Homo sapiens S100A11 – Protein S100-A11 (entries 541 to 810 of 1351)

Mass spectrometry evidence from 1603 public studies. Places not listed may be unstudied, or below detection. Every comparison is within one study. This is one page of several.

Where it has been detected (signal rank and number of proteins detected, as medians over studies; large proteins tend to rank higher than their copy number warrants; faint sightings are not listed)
• 3D bone model	#540 of 3300 (1 study)
• RERF-LC-KJ cells	#540 of 3300 (1 study)
• cardiac microtissue	#540 of 3300 (1 study)
• HCT116 cells	#690 of 5400 (32 studies, middle half 490 to 1400)
• osteoblasts	#800 of 7100 (1 study)
• TIG-3 cells	#780 of 6700 (1 study)
• occipital artery	#620 of 4200 (1 study)
• kidney stone	#190 of 400 (1 study)
• prostate cancer cells	#640 of 4500 (4 studies, 240 to 1100)
• pheochromocytoma cells	#580 of 3600 (1 study)
• pancreatic islets	#660 of 4700 (3 studies, 220 to 1900)
• PNT1A cells	#700 of 5300 (1 study)
• iPSC-derived cardiomyocyte differentiation culture	#640 of 4400 (1 study)
• tumor	#760 of 6200 (1 study)
• NLF cells	#590 of 3600 (1 study)
• intracranial artery	#200 of 420 (1 study)
• lentoid bodies	#930 of 8700 (1 study)
• proximal tubular epithelial cells	#800 of 6400 (1 study)
• monocytes (Homo sapiens with Zika virus)	#540 of 2800 (1 study)
• peripheral blood mononuclear cells	#780 of 5900 (5 studies, 110 to 2900)
• induced hepatocytes	#780 of 5900 (1 study)
• vertebral bone	#190 of 360 (1 study)
• umbilical artery	#230 of 500 (1 study)
• wound fluid	#280 of 750 (1 study)
• cancer cell lines	#860 of 6900 (2 studies, 400 to 1300)
• HPB-ALL cells	#590 of 3200 (1 study)
• prostate tumor xenograft	#400 of 1500 (1 study)
• QBI-293 cells	#860 of 7000 (1 study)
• chronic lymphocytic leukemia cells	#660 of 4000 (2 studies, 430 to 880)
• blastocyst	#790 of 5800 (1 study)
• HSB-2 cells	#600 of 3300 (1 study)
• ileum	#620 of 3500 (1 study)
• interventricular septum	#780 of 5400 (1 study)
• U2OS cells	#740 of 5000 (19 studies, middle half 280 to 1600)
• Ishikawa cells	#770 of 5400 (2 studies, 540 to 1000)
• dermis	#510 of 2300 (3 studies, 450 to 730)
• BPH1 cells	#420 of 1600 (1 study)
• inner annulus fibrosus	#330 of 970 (1 study)
• iPSC-derived podocytes	#630 of 3400 (1 study)
• glomeruli	#370 of 1200 (4 studies, 230 to 510)
• A375R cells	#810 of 5600 (1 study)
• Flp-In 293 cells	#950 of 7700 (1 study)
• MOLT-16 cells	#640 of 3400 (1 study)
• iPSC-derived astrocytes	#900 of 6800 (4 studies, 340 to 3300)
• LX-2 cells	#940 of 7300 (2 studies, 77 to 1800)
• LM2 cells	#950 of 7400 (1 study)
• internal thoracic artery endothelial cells	#610 of 3000 (1 study)
• right atrial appendage	#700 of 3900 (1 study)
• cultured breast cell line	#930 of 6900 (1 study)
• kidney cortex	#760 of 4600 (2 studies, 670 to 850)
• CHME3 cells	#690 of 3800 (1 study)
• ABC-1 cells	#640 of 3300 (1 study)
• pericytes	#900 of 6500 (1 study)
• myocardium	#600 of 2800 (1 study)
• glioblastoma	#640 of 3200 (7 studies, 120 to 1500)
• A549 cells (Homo sapiens with Simian adenovirus Y25 with Severe acute respiratory syndrome coronavirus 2)	#920 of 6400 (1 study)
• astrocytes (Homo sapiens with Severe acute respiratory syndrome coronavirus 2)	#860 of 5600 (1 study)
• cerebral organoids	#840 of 5400 (7 studies, 680 to 4200)
• BLM cells	#1000 of 7700 (1 study)
• cytotrophoblast progenitor cells	#620 of 2900 (1 study)
• neuroblastoma cells	#560 of 2300 (2 studies, 160 to 960)
• hTERT RPE-1 cells	#1000 of 7100 (3 studies, 62 to 2500)
• breast	#520 of 1900 (5 studies, 370 to 620)
• KM12 cells	#880 of 5500 (2 studies, 240 to 1500)
• 451Lu cells	#750 of 4000 (1 study)
• HL-60 cells	#880 of 5400 (5 studies, 73 to 2500)
• HEK293 cells	#930 of 6000 (45 studies, middle half 530 to 1500)
• dental plaque (microbial community with Homo sapiens)	#600 of 2500 (1 study)
• fibroblasts (Homo sapiens with Murine respirovirus)	#1000 of 7300 (1 study)
• intervertebral disc (Homo sapiens with Mycobacterium tuberculosis)	#450 of 1400 (1 study)
• right atrium	#880 of 5200 (2 studies, 530 to 1200)
• UPMD2 cells	#680 of 3200 (1 study)
• MDA-MB-435 cells	#550 of 2000 (1 study)
• cervical squamous cell carcinoma cells	#980 of 6300 (1 study)
• AC16 cells (Homo sapiens with Severe acute respiratory syndrome coronavirus 2)	#810 of 4400 (1 study)
• Caco-2 cells	#830 of 4500 (7 studies, 90 to 1500)
• muscle-tendon tissue	#680 of 3000 (1 study)
• SNU-387 cells	#990 of 6300 (2 studies, 310 to 1700)
• UPMM2 cells	#680 of 3000 (1 study)
• vertebra bone marrow	#930 of 5400 (1 study)
• colon mucosa	#770 of 3700 (4 studies, 180 to 1600)
• dermal lymphatic endothelial cells	#860 of 4600 (1 study)
• coronary artery	#380 of 880 (1 study)
• A549-hACE2 cells	#1000 of 6700 (1 study)
• tumor pericytes	#950 of 5600 (1 study)
• kidney tubules	#900 of 5000 (1 study)
• outer foreskin	#320 of 600 (1 study)
• hESC-derived organoids	#1100 of 7200 (1 study)
• SK-N-SH cells (Homo sapiens with Severe acute respiratory syndrome coronavirus 2)	#880 of 4600 (1 study)
• retinal pigment epithelium	#1100 of 7100 (1 study)
• HFFF2 cells (Homo sapiens with Human betaherpesvirus 5)	#1100 of 6800 (1 study)
• U251 cells	#950 of 5400 (3 studies, 180 to 2800)
• diffuse intrinsic pontine glioma cells	#750 of 3300 (1 study)
• astrocytes (Homo sapiens with Human immunodeficiency virus 1 with Severe acute respiratory syndrome coronavirus 2)	#970 of 5600 (1 study)
• thyroid	#580 of 1900 (3 studies, 130 to 960)
• Ewing sarcoma xenograft tumors (Homo sapiens with Mus musculus)	#980 of 5600 (1 study)
• CD34+ bone marrow cells	#840 of 4100 (1 study)
• MO3.13 cells	#580 of 2000 (3 studies, 84 to 1300)
• ALL-SIL cells	#750 of 3300 (1 study)
• trigeminal ganglion	#630 of 2300 (1 study)
• glomerulus	#570 of 1800 (5 studies, 200 to 810)
• 22Rv1 cells	#950 of 5100 (9 studies, middle half 730 to 1300)
• SET-2 cells	#1000 of 5900 (1 study)
• NBL-S cells	#840 of 3900 (1 study)
• dental pulp	#400 of 870 (1 study)
• adipocytes	#820 of 3700 (2 studies, 590 to 1100)
• HEL92.1.7 cells	#1000 of 5800 (1 study)
• HLE-B3 cells	#940 of 4600 (1 study)
• synovial membrane	#1100 of 7000 (1 study)
• drain fluid	#530 of 1500 (1 study)
• induced neurons	#1100 of 5900 (5 studies, 420 to 3000)
• HK-2 cells (Homo sapiens with Severe acute respiratory syndrome coronavirus 2)	#920 of 4300 (1 study)
• Huh1 cells	#1100 of 5900 (2 studies, 290 to 1800)
• ARPE-19 cells	#1100 of 6600 (2 studies, 640 to 1600)
• NUGC-4 cells	#680 of 2300 (1 study)
• C3A cells	#830 of 3400 (1 study)
• liver	#990 of 4800 (17 studies, middle half 820 to 1500)
• NCI-H1975 cells	#1100 of 5500 (2 studies, 400 to 1700)
• WI-38 cells	#720 of 2500 (1 study)
• KYSE-270 cells	#1300 of 8300 (1 study)
• A549-hACE2 cells (Homo sapiens with Severe acute respiratory syndrome coronavirus 2)	#1200 of 6700 (1 study)
• LN-18 cells	#700 of 2300 (1 study)
• bone marrow mesenchymal stem cells	#930 of 4000 (3 studies, 110 to 1300)
• NUGC cells	#700 of 2200 (1 study)
• HCCLM3 cells	#1100 of 5800 (1 study)
• BT-20 cells	#1200 of 6000 (2 studies, 870 to 1400)
• Caco-2 cells (Homo sapiens with Severe acute respiratory syndrome coronavirus 2)	#1100 of 5100 (4 studies, 590 to 1200)
• LN-229 cells	#670 of 2000 (2 studies, 300 to 1000)
• dermal microvascular endothelial cells	#1200 of 6700 (2 studies, 240 to 2200)
• SW480 and SW620 cells	#920 of 3700 (1 study)
• aqueous humor	#550 of 1300 (2 studies, 340 to 760)
• OVCAR-8 cells	#1200 of 6300 (2 studies, 170 to 2200)
• LNCaP cells	#1200 of 6100 (6 studies, 240 to 2400)
• intracellular in epithelial cells (Pseudomonas aeruginosa with Homo sapiens)	#1000 of 4200 (1 study)
• myospheres	#760 of 2500 (1 study)
• macrophages	#930 of 3600 (2 studies, 160 to 1700)
• lymph node perfusate	#590 of 1500 (1 study)
• SNU-C5 cells (Homo sapiens with Escherichia coli)	#1500 of 9100 (1 study)
• OV81.2 cells	#1300 of 7200 (1 study)
• GSC456 glioblastoma stem cells	#1300 of 7000 (1 study)
• naive B cells	#890 of 3300 (2 studies, 630 to 1200)
• heart	#930 of 3500 (4 studies, 340 to 2200)
• sweat	#480 of 920 (2 studies, 470 to 490)
• SNU-C5 cells	#1400 of 8000 (1 study)
• ES-2 cells	#1100 of 4800 (1 study)
• sperm	#820 of 2600 (9 studies, middle half 610 to 890)
• neural progenitor cells	#1100 of 4400 (2 studies, 250 to 1900)
• iPSC-derived dopaminergic neurons	#1500 of 8800 (1 study)
• skull bone marrow	#1100 of 4300 (1 study)
• stem cell-derived cardiomyocyte aggregates	#1000 of 4000 (1 study)
• left ventricle	#1200 of 5000 (5 studies, 790 to 1600)
• Expi293F cells	#960 of 3400 (1 study)
• pancreatic tumor epithelium	#920 of 3200 (1 study)
• RKO cells	#1200 of 5200 (9 studies, middle half 460 to 1400)
• nucleus pulposus	#480 of 830 (1 study)
• HEK293T cells	#1300 of 5600 (36 studies, middle half 740 to 1900)
• HK-2 cells	#1200 of 4600 (2 studies, 280 to 2000)
• NP/inner annulus fibrosus	#530 of 990 (1 study)
• LNCaP-abl cells	#740 of 1900 (1 study)
• induced pluripotent stem cells	#1400 of 7100 (19 studies, middle half 1100 to 2300)
• pancreatic neuroendocrine neoplasm	#1400 of 7000 (1 study)
• pluripotent stem cells	#1300 of 5600 (1 study)
• SD-1 cells	#1300 of 5700 (1 study)
• pancreas	#1200 of 4500 (5 studies, 95 to 1300)
• cartilage chondrocytes	#970 of 3100 (1 study)
• BE(2)-C cells	#1300 of 5400 (2 studies, 630 to 1900)
• prostate tumor orthograft (Homo sapiens with Mus musculus)	#960 of 3000 (1 study)
• endothelial cells	#1200 of 4300 (1 study)
• outer annulus fibrosus	#690 of 1500 (1 study)
• skeletal muscle fibers	#760 of 1800 (5 studies, 650 to 1000)
• differentiated neural progenitor cells	#1400 of 5900 (1 study)
• skeletal muscle	#960 of 2800 (6 studies, 670 to 2000)
• SK-N-BE(2) cells	#1500 of 6600 (2 studies, 27 to 2900)
• iPS cells	#1100 of 3400 (5 studies, 100 to 1300)
• 92-1 cells	#990 of 2900 (1 study)
• HaCaT cells (Homo sapiens with Human alphaherpesvirus 1)	#1400 of 5800 (1 study)
• ChiPS4 cells	#1100 of 3900 (1 study)
• kidney tubulointerstitium	#1500 of 6800 (1 study)
• meninges	#970 of 2800 (2 studies, 430 to 1500)
• brainstem organoids	#1000 of 3000 (1 study)
• UPMM3 cells	#1100 of 3200 (1 study)
• iPSC-derived midbrain progenitor cells	#1500 of 6700 (1 study)
• RT-112 cells	#950 of 2600 (2 studies, 320 to 1600)
• testis	#1200 of 3900 (2 studies, 1100 to 1200)
• iPSC-derived neurons	#1500 of 6600 (3 studies, 840 to 3800)
• sural nerve	#580 of 920 (1 study)
• brainstem	#1200 of 4000 (1 study)
• SNU-475 cells	#610 of 1000 (1 study)
• NCM460 cells	#700 of 1300 (1 study)
• HFF cells infected with parasites (Toxoplasma gondii with Homo sapiens)	#1200 of 4000 (1 study)
• JeKo-1 cells	#1400 of 5500 (1 study)
• oral squamous cell carcinoma tissue	#800 of 1700 (1 study)
• BT12 cells	#950 of 2400 (1 study)
• white matter	#1200 of 3600 (3 studies, 890 to 3900)
• ERα-CALUX cells	#1400 of 4700 (1 study)
• ileal surface epithelium	#650 of 1100 (1 study)
• PEER cells	#1200 of 3400 (1 study)
• TEX cells	#1700 of 6800 (1 study)
• adrenal gland	#1600 of 6300 (3 studies, 680 to 1900)
• Ewing sarcoma cells	#1700 of 7300 (1 study)
• breast lobules	#610 of 900 (1 study)
• acute myeloid leukemia cells	#1300 of 4300 (1 study)
• HEK293T cells (Homo sapiens with Severe acute respiratory syndrome coronavirus 2)	#1500 of 5200 (1 study)
• dorsolateral prefrontal cortex	#1100 of 2800 (1 study)
• teratoma	#1200 of 3400 (1 study)
• tubulointerstitium	#740 of 1300 (1 study)
• Huh7 cells (Homo sapiens with SARS coronavirus)	#1700 of 6500 (1 study)
• LS174T cells	#1400 of 4700 (2 studies, 920 to 2000)
• bone marrow plasma cells	#1500 of 4900 (2 studies, 380 to 2600)
• olfactory bulb	#1200 of 3000 (2 studies, 790 to 1600)
• spleen	#1200 of 3200 (1 study)
• naive pluripotent stem cells	#1400 of 4300 (1 study)
• Burkitt lymphoma tumor	#1500 of 4900 (1 study)
• midbrain organoids	#1700 of 6300 (1 study)
• melanoma tumor	#1100 of 2700 (1 study)
• iPSC-derived retinal pigment epithelium	#1900 of 7600 (1 study)
• hepatocyte spheroids	#1300 of 3200 (3 studies, 1100 to 2500)
• T-ALL cells	#2000 of 7500 (1 study)
• medulloblastoma	#2000 of 7700 (2 studies, 960 to 3000)
• urothelial tumoroids	#1400 of 3800 (1 study)
• osteosarcoma cells	#1900 of 7100 (1 study)
• brain	#1700 of 5700 (2 studies, 1400 to 2000)
• urothelial tumor cells	#1400 of 3700 (1 study)
• Patu-T cells	#1200 of 2800 (1 study)
• giant cell tumor of bone cells	#2000 of 7000 (1 study)
• Huh7 cells (Homo sapiens with MERS coronavirus)	#2000 of 6900 (1 study)
• SU.86.86 cells	#2100 of 7900 (1 study)
• glioblastoma tumor	#1300 of 3100 (1 study)
• frontal cortex	#1400 of 3300 (3 studies, 770 to 2000)
• hippocampus	#1600 of 4100 (1 study)
• AML blasts	#1900 of 5800 (2 studies, 110 to 3600)
• N/TERT-1 keratinocytes	#2000 of 6900 (1 study)
• iris	#1300 of 2800 (1 study)
• C1R cells	#1200 of 2200 (1 study)
• heart left ventricle	#1400 of 3100 (5 studies, 740 to 1800)
• HAP1 cells	#2100 of 7100 (7 studies, 620 to 3700)
• pancreatic β-like cell spheroids	#1200 of 2400 (1 study)
• VL-17A cells	#2000 of 6100 (1 study)
• bladder cancer cell lines	#1800 of 4900 (1 study)
• B cells	#1400 of 2900 (3 studies, 1200 to 4400)
• oral squamous cell carcinoma	#1800 of 4600 (1 study)
• pleura	#2000 of 5500 (1 study)
• left ventricle myocardium	#1100 of 1800 (2 studies, 390 to 1900)
• 1411H cells	#1200 of 2100 (1 study)
• glioblastoma stem cells	#1600 of 3400 (1 study)
• soleus muscle	#1800 of 4700 (2 studies, 1800 to 1900)
• 1BR3-hTERT cells	#2300 of 7400 (1 study)
• HFE cells	#1100 of 1700 (1 study)
• OMM2.3 cells	#1600 of 3300 (1 study)
• embryonic stem cells	#2300 of 7200 (5 studies, 1000 to 5700)
• HepG2 cells	#2100 of 6000 (16 studies, middle half 1100 to 2600)
• Huh7 cells (Homo sapiens with Severe acute respiratory syndrome coronavirus 2)	#2100 of 5900 (2 studies, 720 to 3500)
• neural stem cells	#2600 of 8400 (2 studies, 1200 to 3900)
• Mast97 cells	#2600 of 8700 (1 study)
• NCI-H838 cells	#1600 of 3100 (1 study)
• MAST109 cells	#2700 of 8700 (1 study)
• KCNR cells	#2700 of 8700 (1 study)
• lymphoblastoid cells	#1800 of 3600 (2 studies, 1300 to 2200)
• SK-N-BE(2) cells (Homo sapiens with Human alphaherpesvirus 3)	#2200 of 5600 (1 study)
• UM-UC-3 cells	#2200 of 5200 (1 study)
• CCRF-CEM cells	#1800 of 3600 (1 study)
• cerebellum	#1700 of 3300 (1 study)
• substantia nigra	#2200 of 5200 (1 study)
• parietal cortex	#1900 of 3700 (1 study)
• right ventricle myocardium	#1600 of 2600 (1 study)
• MEL202 R625G-DEG cells	#2800 of 7900 (1 study)
• cerebral cortex	#2400 of 5500 (4 studies, 2000 to 2900)
• fibroblasts (Homo sapiens with Human betaherpesvirus 5)	#2600 of 6900 (1 study)
• cortical organoids	#2300 of 4900 (2 studies, 1700 to 2800)
• NCH82 cells	#1700 of 2600 (1 study)